# Neurospora crassa nuo-31 – NADH-ubiquinone oxidoreductase 30.4 kDa subunit, mitochondrial

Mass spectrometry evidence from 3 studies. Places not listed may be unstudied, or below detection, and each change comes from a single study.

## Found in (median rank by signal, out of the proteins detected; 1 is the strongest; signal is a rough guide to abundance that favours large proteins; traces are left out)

• conidia  rank 490 of 3600 (1 study)
• mycelium  rank 680 of 3600 (1 study)
• cultured cells  rank 830 of 3200 (2 studies, 740 to 920)